Title: Protein kinase C eta type (Prkch) in Mus musculus [P23298]

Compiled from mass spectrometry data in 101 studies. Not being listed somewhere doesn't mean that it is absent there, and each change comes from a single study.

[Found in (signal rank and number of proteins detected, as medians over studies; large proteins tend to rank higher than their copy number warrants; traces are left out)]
• lymph node T cells — no. 1800 of 7000 (1 study)
• preosteoclasts — no. 1700 of 5600 (1 study)
• CD4+ T cells — no. 2200 of 6600 (8 studies, middle half 1900 to 2800)
• activated T cells — no. 1500 of 2300 (1 study)
• spleen — no. 1900 of 3700 (3 studies, 1500 to 5200)
• liver endothelial cells — no. 2100 of 4100 (1 study)
• T cells — no. 2500 of 6100 (3 studies, 1600 to 3200)
• kidney glomerulus — no. 3000 of 8800 (1 study)
• glomerular endothelial cells — no. 2100 of 4000 (1 study)
• activated splenocytes — no. 2300 of 5000 (1 study)
• cytotoxic T cells — no. 2700 of 6600 (5 studies, 1800 to 3400)
• liver sinusoidal endothelial cells — no. 2700 of 6500 (1 study)
• naive CD8+ T cells — no. 2400 of 4700 (2 studies, 1800 to 3000)
• natural killer cells — no. 2400 of 4600 (2 studies, 1800 to 3000)
• thymus — no. 3200 of 7800 (3 studies, 2100 to 4400)
• glomeruli — no. 3500 of 9700 (1 study)
• naive CD4+ T cells — no. 2300 of 3800 (2 studies, 1800 to 2700)
• activated CD4+ T cells — no. 2500 of 4400 (1 study)
• CD8+ T cells — no. 3100 of 6700 (11 studies, middle half 2400 to 3300)
• Th2 cells — no. 3400 of 7200 (2 studies, 2500 to 4300)
• lung — no. 3300 of 6600 (8 studies, middle half 2900 to 3800)
• Hoxb8-derived macrophages — no. 2900 of 5100 (2 studies, 2400 to 3500)
• bEnd.3 cells — no. 3000 of 5300 (2 studies, 2900 to 3200)
• striatum — no. 3700 of 7800 (3 studies, 1100 to 4500)
• brain endothelial cells — no. 3400 of 6400 (2 studies, 2200 to 4600)
• alveolar macrophages — no. 2700 of 4000 (1 study)
• bone marrow inflammatory monocytes — no. 3500 of 6700 (1 study)
• heart — no. 3100 of 5200 (2 studies, 3000 to 3300)
• T-cell blasts — no. 2800 of 4100 (1 study)
• liver-recruited macrophages — no. 3000 of 4600 (1 study)
• cardiomyocytes — no. 3400 of 5500 (1 study)
• RAW264.7 cells — no. 3600 of 6200 (1 study)
• spinal cord macrophages — no. 4300 of 8400 (1 study)
• glomerulus — no. 4300 of 7400 (2 studies, 3700 to 5000)
• Th17 cells — no. 4000 of 6000 (1 study)
• BV-2 cells — no. 4300 of 7100 (2 studies, 3700 to 5000)
• microglia — no. 4800 of 8500 (2 studies, 4400 to 5300)
• J774A.1 cells — no. 4100 of 5900 (1 study)
• hippocampal graft (Homo sapiens with Mus musculus) — no. 4700 of 7600 (1 study)
• forebrain — no. 4700 of 7600 (1 study)
• IMG microglial cells — no. 4800 of 7700 (2 studies, 4200 to 5500)
• bone marrow-derived macrophages — no. 4700 of 7100 (4 studies, 3600 to 5600)
• gonadal white adipocytes — no. 5200 of 7600 (1 study)
• thalamus — no. 5600 of 8800 (1 study)
• visceral adipose tissue — no. 5800 of 8700 (1 study)
• intestine — no. 5600 of 8000 (1 study)
• subcutaneous adipose tissue — no. 5800 of 8700 (1 study)

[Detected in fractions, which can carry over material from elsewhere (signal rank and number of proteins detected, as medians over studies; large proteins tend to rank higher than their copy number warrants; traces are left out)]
• striatum, synaptosomes — no. 1100 of 7800 (1 study)
• small intestinal epithelial cells, membranes — no. 1400 of 6400 (1 study)
• brain microvessels, microvascular fragments — no. 2600 of 9100 (1 study)

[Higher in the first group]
• GATA-2 -77 enhancer mutant vs wild type — FACS-sorted blood progenitor cells from mice — 5.2× (n=3)
• leukemia with homozygous mutant IL7R vs control pro/pre-B cells — sorted CD45-intermediate B220-intermediate IgM-negative pro- and pre-B cell precursors from bone marrow of mice — quantified only in IL7R hom leukemia (n=3)
• high-fat diet vs normal chow diet — interscapular brown adipose tissue of mice — 1.4× (n=4)
• Ctu1 knockout vs control, both with 50 nM rapamycin — mouse EPP2 pancreatic cancer cells with doxycycline-induced Cas9 — 2.5× (n=5)
• Elp3 knockout vs control, both with 50 nM rapamycin — mouse EPP2 pancreatic cancer cells with doxycycline-induced Cas9 — 2.6× (n=5)
• fast food-mimicking diet vs low-fat diet, both at 22 °C for 24 weeks — liver of adult male mice — 1.9× (n=6)
• high-fat diet vs normal chow diet — liver of mice — 1.6× (n=8)
• 4 weeks vs 1 week of age — spleen of C57BL/6J mice — quantified only in 4 weeks (n=10)

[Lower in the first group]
• Dot1l knockout vs wild type — mouse CD8 T cells activated and expanded in culture for 8 days — 2.2× (n=4)
• SGC-0946 vs DMSO — mouse CD8 T cells activated and expanded in culture for 8 days — 2× (n=4)
• hepatocyte Tsc1 knockout with RagA GTP vs wild type — livers of adult female mice after 24 h fasting — 1.4× (n=4)
• bleomycin vs saline, in Vcan heterozygous mice — lung tissue of mice — 1.6× (n=3)

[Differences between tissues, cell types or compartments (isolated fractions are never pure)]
• isolated brain endothelial cells vs full brain tissue — Mus musculus — 6.9× higher (n=4)
• lung vs kidney — Mus musculus — quantified only in lung (n=3)
• lung vs liver, ZT10 — Mus musculus nuclear extract — quantified only in Lung ZT10 (n=3)
• mesangial cells vs endothelial cells — Mus musculus — quantified only in endothelial (n=5)
• podocytes vs endothelial cells — Mus musculus — quantified only in endothelial (n=5)
• TIS vs parental cell lysate — Mus musculus T-cell blasts — 19× higher (n=3)
• TIS vs parental cell lysate — Mus musculus T-cell blasts — 6.1× higher (n=3)